Title: Whole-cell proteome of differentiated conditionally immortalized mouse podocytes in culture [1-224 of 7402]

These are heat-sensitive mouse podocytes, a conditionally immortalized line that grows at 33°C with interferon-gamma and then differentiates toward a quiescent, podocyte-like state after 14 days at 37°C without it. The differentiated cells received either control siRNA or siRNA against Pdzd8 and were then exposed to palmitic acid or to a BSA vehicle. PDZD8 is an endoplasmic reticulum protein that tethers the ER to mitochondria and endosomes, and palmitic acid is used to model the lipotoxic stress podocytes face in obesity-related kidney disease. This profile pools all four conditions.

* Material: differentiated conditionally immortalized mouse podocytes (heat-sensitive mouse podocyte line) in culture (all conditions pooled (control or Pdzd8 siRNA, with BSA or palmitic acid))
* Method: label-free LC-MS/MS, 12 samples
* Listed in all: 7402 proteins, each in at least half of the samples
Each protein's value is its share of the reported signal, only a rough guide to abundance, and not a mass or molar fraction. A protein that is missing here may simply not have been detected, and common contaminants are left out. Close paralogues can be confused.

1. Actb [4.8%]
2. Vim [3.1%]
3. Fn1 [2.7%]
4. Myh9 [2.5%]
5. Flna [1.6%]
6. Tpm1 [1.6%]
7. Thbs1 [1.3%]
8. Cald1 [1.3%]
9. Anxa3 [1.2%]
10. Lmna [1.2%]
11. Flnb [1.2%]
12. Pdia3 [1.1%]
13. Ppia [0.89%]
14. Ahnak [0.88%]
15. Calr [0.76%]
16. Anxa2 [0.65%]
17. Vcl [0.62%]
18. Serpinh1 [0.62%]
19. Anxa5 [0.61%]
20. Tpm4 [0.61%]
21. Hspa5 [0.58%]
22. Hspg2 [0.55%]
23. Tnc [0.55%]
24. Cnn3 [0.5%]
25. Itgb1 [0.47%]
26. Msn [0.47%]
27. Csrp1 [0.47%]
28. Hsp90ab1 [0.47%]
29. Cltc [0.46%]
30. Dync1h1 [0.46%]
31. Flnc [0.44%]
32. Hnrnpa2b1 [0.43%]
33. Eef2 [0.39%]
34. Myh10 [0.36%]
35. Aldh1a1 [0.35%]
36. Hsp90b1 [0.35%]
37. Sod1 [0.34%]
38. Akap12 [0.33%]
39. Ywhae [0.32%]
40. Ctsd [0.32%]
41. Myl12b [0.32%]
42. Actn4 [0.3%]
43. Gsn [0.3%]
44. Myof [0.3%]
45. Eef1a1 [0.3%]
46. Pkm [0.29%]
47. Actn1 [0.29%]
48. Myl6 [0.29%]
49. Pgk1 [0.28%]
50. P4hb [0.27%]
51. Prdx6 [0.27%]
52. Sptan1 [0.26%]
53. Basp1 [0.26%]
54. Vcp [0.25%]
55. Tpp1 [0.25%]
56. Fbln2 [0.25%]
57. Itga3 [0.25%]
58. Serpine1 [0.25%]
59. Ywhaz [0.24%]
60. Txn [0.24%]
61. Hspa9 [0.24%]
62. Hspa8 [0.23%]
63. Tln1 [0.23%]
64. Calu [0.23%]
65. Hnrnpk [0.23%]
66. Cndp2 [0.22%]
67. Hnrnpa3 [0.22%]
68. Mdh2 [0.22%]
69. Cttn [0.22%]
70. Lamp1 [0.21%]
71. Tpm3 [0.21%]
72. Canx [0.21%]
73. Sptbn1 [0.21%]
74. Lasp1 [0.2%]
75. Plec [0.2%]
76. Itgav [0.2%]
77. Ass1 [0.2%]
78. Phgdh [0.2%]
79. Dpysl2 [0.19%]
80. Eno1 [0.19%]
81. Tkt [0.19%]
82. Mfge8 [0.18%]
83. Epdr1 [0.18%]
84. Gdi2 [0.18%]
85. Anxa1 [0.17%]
86. Ganab [0.17%]
87. Eef1g [0.17%]
88. Manba [0.17%]
89. Psap [0.16%]
90. Mme [0.16%]
91. Cct8 [0.16%]
92. Hnrnpm [0.16%]
93. Tubb5 [0.16%]
94. Ywhag [0.15%]
95. Ctsz [0.15%]
96. Fkbp10 [0.15%]
97. Prdx1 [0.15%]
98. Rack1 [0.15%]
99. Pdlim1 [0.15%]
100. Ywhab [0.15%]
101. Lrp1 [0.15%]
102. Glud1 [0.14%]
103. Ctsb [0.14%]
104. Gns [0.14%]
105. Tubb4b [0.14%]
106. Hsp90aa1 [0.14%]
107. Slc25a3 [0.14%]
108. Atp5f1a [0.14%]
109. Gvin1 [0.14%]
110. Vdac1 [0.13%]
111. Palld [0.13%]
112. Hyou1 [0.13%]
113. Ldha [0.13%]
114. Rpn1 [0.13%]
115. Cnn2 [0.13%]
116. Ezr [0.12%]
117. Pdlim7 [0.12%]
118. Vps13c [0.12%]
119. Itgb5 [0.12%]
120. Septin11 [0.12%]
121. Prpf4 [0.12%]
122. Lrp2 [0.11%]
123. Aco2 [0.11%]
124. Zyx [0.11%]
125. Vdac2 [0.11%]
126. Ncl [0.11%]
127. Hnrnpa1 [0.11%]
128. Glb1 [0.11%]
129. Fat1 [0.11%]
130. St13 [0.1%]
131. Vdac3 [0.1%]
132. Sparc [0.1%]
133. Gclc [0.1%]
134. Ctnnd1 [0.1%]
135. Tinagl1 [0.097%]
136. Lamb1 [0.097%]
137. Wdr1 [0.096%]
138. Uba1 [0.096%]
139. Hspa4 [0.095%]
140. Calm1 [0.094%]
141. Cct3 [0.094%]
142. Ephx1 [0.093%]
143. Utrn [0.093%]
144. Pdlim5 [0.093%]
145. Prkcsh [0.091%]
146. Iqgap1 [0.09%]
147. Map4 [0.089%]
148. Atp1a1 [0.089%]
149. Anxa6 [0.089%]
150. Npepps [0.089%]
151. Pebp1 [0.089%]
152. Pdia4 [0.087%]
153. Pgd [0.086%]
154. Myo1c [0.086%]
155. Snd1 [0.085%]
156. Gpi [0.085%]
157. Fscn1 [0.085%]
158. Slc25a4 [0.084%]
159. Stip1 [0.082%]
160. Plbd2 [0.081%]
161. Lman2 [0.081%]
162. Lmnb1 [0.08%]
163. Npr3 [0.08%]
164. Fasn [0.08%]
165. Rrbp1 [0.08%]
166. Hadha [0.079%]
167. Arhgdia [0.079%]
168. Actr3 [0.078%]
169. Pawr [0.078%]
170. Lamp2 [0.078%]
171. Sars1 [0.077%]
172. Ctnna1 [0.077%]
173. Htra1 [0.077%]
174. Hnrnpu [0.076%]
175. Igf2r [0.076%]
176. Npc2 [0.076%]
177. Capn2 [0.076%]
178. Taldo1 [0.076%]
179. Aldoa [0.075%]
180. Macf1 [0.075%]
181. Hsd17b4 [0.075%]
182. Cp [0.075%]
183. Naga [0.074%]
184. Srsf1 [0.074%]
185. Dhx9 [0.074%]
186. Ppp1r12a [0.073%]
187. Cand1 [0.073%]
188. Col18a1 [0.072%]
189. Eprs1 [0.072%]
190. Got2 [0.072%]
191. Fhl1 [0.072%]
192. Nucb1 [0.071%]
193. Septin7 [0.071%]
194. Tagln2 [0.071%]
195. Gpc4 [0.07%]
196. Tcp1 [0.07%]
197. Atp6v1a [0.07%]
198. Mdh1 [0.07%]
199. Hspd1 [0.069%]
200. Hdlbp [0.069%]
201. Rtn4 [0.069%]
202. Gsto1 [0.069%]
203. Sfpq [0.068%]
204. Hdgf [0.068%]
205. Mprip [0.068%]
206. Gars1 [0.067%]
207. Copa [0.067%]
208. Arpc2 [0.067%]
209. Cct2 [0.067%]
210. Ppp2r1a [0.067%]
211. Copb1 [0.067%]
212. Niban2 [0.066%]
213. Plxnb2 [0.066%]
214. P4ha1 [0.066%]
215. Hexb [0.066%]
216. Ahcy [0.065%]
217. Etfa [0.065%]
218. Nes [0.065%]
219. Scarb2 [0.064%]
220. Dbn1 [0.064%]
221. Pls3 [0.064%]
222. Ddx1 [0.064%]
223. Hmgb1 [0.063%]
224. Rps3a [0.063%]

Cytoskeletal proteins lead the list: actin, vimentin, non-muscle myosin-9, filamins, tropomyosins and caldesmon, along with alpha-actinin-4, which is important in podocyte foot processes. Secreted matrix proteins such as fibronectin, thrombospondin-1, tenascin and perlecan rank highly, as do ER chaperones including BiP, calreticulin and protein disulfide-isomerases. This mesenchymal-like, matrix-rich pattern is typical of podocytes grown in culture and differs from podocytes in an intact glomerulus. Values are each protein's share of the total measured signal, not absolute amounts. The 12 samples are repeat cultures of a single cell line, three per condition.